## Proteome changes in human Caco-2 colorectal cells 24 hours after SARS-CoV-2 infection

Caco-2 colorectal adenocarcinoma cells were infected with a Swedish clinical isolate of SARS-CoV-2 or mock-infected and compared after 24 hours. Virus replicates well in this line with little cytopathic effect. Type I interferons, produced when cells sense viral RNA, induce hundreds of antiviral interferon-stimulated genes.

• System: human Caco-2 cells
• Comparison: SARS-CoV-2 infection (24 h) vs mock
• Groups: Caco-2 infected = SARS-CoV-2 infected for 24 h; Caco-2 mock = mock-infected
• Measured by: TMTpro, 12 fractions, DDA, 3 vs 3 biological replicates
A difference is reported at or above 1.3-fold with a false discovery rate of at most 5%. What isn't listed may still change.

Of 7396 proteins compared, 46 were higher and 23 lower in “Caco-2 infected” than in “Caco-2 mock”.

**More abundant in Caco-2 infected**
• 9b, ORF9b protein [P0DTD2] from Severe acute respiratory syndrome coronavirus 2	4.8-fold, q=3e-06
• N, Nucleoprotein [P0DTC9] from Severe acute respiratory syndrome coronavirus 2	4.5-fold, q=2e-07
• IFIT1, Antiviral innate immune response effector IFIT1 [P09914]	4.5-fold, q=3e-06
• 3a, ORF3a protein [P0DTC3] from Severe acute respiratory syndrome coronavirus 2	4-fold, q=2e-05
• IFIT3, Interferon-induced protein with tetratricopeptide repeats 3 [O14879]	3.8-fold, q=7e-06
• 7a, ORF7a protein [P0DTC7] from Severe acute respiratory syndrome coronavirus 2	3.2-fold, q=0.0003
• IFIT2, Interferon-induced protein with tetratricopeptide repeats 2 [P09913]	3.1-fold, q=3e-05
• OAS2, 2'-5'-oligoadenylate synthase 2 [P29728]	3-fold, q=8e-05
• M, Membrane protein [P0DTC5] from Severe acute respiratory syndrome coronavirus 2	2.6-fold, q=0.0001
• S, Spike glycoprotein [P0DTC2] from Severe acute respiratory syndrome coronavirus 2	2.5-fold, q=5e-05
• IFIH1, Interferon-induced helicase C domain-containing protein 1 [Q9BYX4]	2.2-fold, q=7e-05
• OAS1, 2'-5'-oligoadenylate synthase 1 [P00973]	2.2-fold, q=7e-06
• rep, Replicase polyprotein 1ab [P0DTD1] from Severe acute respiratory syndrome coronavirus 2	2-fold, q=9e-06
• HLA-B, HLA class I histocompatibility antigen, B alpha chain [P01889]	1.9-fold, q=0.0003
• EPSTI1, Epithelial-stromal interaction protein 1 [Q96J88]	1.9-fold, q=1e-05
• IFIT5, Interferon-induced protein with tetratricopeptide repeats 5 [Q13325]	1.9-fold, q=1e-05
• USP18, Ubl carboxyl-terminal hydrolase 18 [Q9UMW8]	1.9-fold, q=1e-05
• RIGI, Antiviral innate immune response receptor RIG-I [O95786]	1.8-fold, q=2e-05
• HELZ2, 3'-5' exoribonuclease HELZ2 [Q9BYK8]	1.8-fold, q=0.0001
• TRIM21, E3 ubiquitin-protein ligase TRIM21 [P19474]	1.7-fold, q=9e-05
• MX1, Interferon-induced GTP-binding protein Mx1 [P20591]	1.7-fold, q=0.002
• DTX3L, E3 ubiquitin-protein ligase DTX3L [Q8TDB6]	1.7-fold, q=4e-05
• HLA-E, HLA class I histocompatibility antigen, alpha chain E [P13747]	1.7-fold, q=0.01
• ISG20, Interferon-stimulated gene 20 kDa protein [Q96AZ6]	1.6-fold, q=0.0002
• PLSCR1, Phospholipid scramblase 1 [O15162]	1.6-fold, q=0.002
• ISG15, Ubiquitin-like protein ISG15 [P05161]	1.6-fold, q=0.004
• OAS3, 2'-5'-oligoadenylate synthase 3 [Q9Y6K5]	1.6-fold, q=9e-05
• PARP14, Protein mono-ADP-ribosyltransferase PARP14 [Q460N5]	1.6-fold, q=0.0002
• TAP2, Antigen peptide transporter 2 [Q03519]	1.5-fold, q=0.005
• PARP12, Protein mono-ADP-ribosyltransferase PARP12 [Q9H0J9]	1.5-fold, q=0.0001
• STAT1, Signal transducer and activator of transcription 1-alpha/beta [P42224]	1.5-fold, q=0.0002
• ARMH3, Armadillo-like helical domain-containing protein 3 [Q5T2E6]	1.4-fold, q=0.004
• TAPBP, Tapasin [O15533]	1.4-fold, q=0.0005
• PSMB10, Proteasome subunit beta type-10 [P40306]	1.4-fold, q=0.009
• HERC5, E3 ISG15--protein ligase HERC5 [Q9UII4]	1.4-fold, q=0.004
• SAMHD1, Deoxynucleoside triphosphate triphosphohydrolase SAMHD1 [Q9Y3Z3]	1.4-fold, q=0.0003
• PML, Protein PML [P29590]	1.4-fold, q=0.001
• TAP1, Antigen peptide transporter 1 [Q03518]	1.4-fold, q=0.001
• OASL, 2'-5'-oligoadenylate synthase-like protein [Q15646]	1.4-fold, q=0.005
• FZD7, Frizzled-7 [O75084]	1.4-fold, q=0.01
• PARP9, Protein mono-ADP-ribosyltransferase PARP9 [Q8IXQ6]	1.4-fold, q=0.0007
• IFI35, Interferon-induced 35 kDa protein [P80217]	1.4-fold, q=0.004
• ZNFX1, NFX1-type zinc finger-containing protein 1 [Q9P2E3]	1.3-fold, q=0.003
• B2M, Beta-2-microglobulin [P61769]	1.3-fold, q=0.002
• INA, Alpha-internexin [Q16352]	1.3-fold, q=0.04
• 8, ORF8 protein [P0DTC8] from Severe acute respiratory syndrome coronavirus 2	1.3-fold, q=0.003

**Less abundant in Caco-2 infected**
• HPGD, 15-hydroxyprostaglandin dehydrogenase [NAD(+)] [P15428]	1.9-fold, q=1e-05
• PLXDC2, Plexin domain-containing protein 2 [Q6UX71]	1.9-fold, q=8e-05
• CRIP1, Cysteine-rich protein 1 [P50238]	1.6-fold, q=0.0005
• SLC39A8, Metal cation symporter ZIP8 [Q9C0K1]	1.5-fold, q=0.002
• COL5A2, Collagen alpha-2(V) chain [P05997]	1.5-fold, q=0.002
• FADS2, Acyl-CoA 6-desaturase [O95864]	1.5-fold, q=0.0005
• SERPINB9, Serpin B9 [P50453]	1.5-fold, q=0.03
• SIX5, Homeobox protein SIX5 [Q8N196]	1.4-fold, q=0.04
• LYPD3, Ly6/PLAUR domain-containing protein 3 [O95274]	1.4-fold, q=0.002
• ZER1, Protein zer-1 homolog [Q7Z7L7]	1.4-fold, q=0.006
• ZFP36L1, mRNA decay activator protein ZFP36L1 [Q07352]	1.4-fold, q=0.005
• IGF2, Insulin-like growth factor 2 [P01344]	1.4-fold, q=0.0003
• RTL8C, Retrotransposon Gag-like protein 8C [A6ZKI3]	1.4-fold, q=0.008
• SNCA, Alpha-synuclein [P37840]	1.4-fold, q=0.008
• TFAP2C, Transcription factor AP-2 gamma [Q92754]	1.4-fold, q=0.0005
• NCAM1, Neural cell adhesion molecule 1 [P13591]	1.4-fold, q=0.0004
• ALPP, Alkaline phosphatase, placental type [P05187]	1.4-fold, q=0.0005
• SEMA4C, Semaphorin-4C [Q9C0C4]	1.4-fold, q=0.02
• FABP3, Fatty acid-binding protein, heart [P05413]	1.4-fold, q=0.01
• CLIC3, Chloride intracellular channel protein 3 [O95833]	1.3-fold, q=0.0008
• CA8, Carbonic anhydrase-related protein [P35219]	1.3-fold, q=0.001
• SIGLEC6, Sialic acid-binding Ig-like lectin 6 [O43699]	1.3-fold, q=0.002
• POLR2J, DNA-directed RNA polymerase II subunit RPB11-a [P52435]	1.3-fold, q=0.04

Apart from the viral proteins, the increases are dominated by interferon-stimulated genes: IFIT1, IFIT2, IFIT3, OAS1–3, MX1, ISG15 and the RNA sensors RIG-I and MDA5 (IFIH1). Antigen presentation components also rise, including HLA class I chains, B2M, TAP2 and the immunoproteasome subunit PSMB10. Decreases are modest by comparison.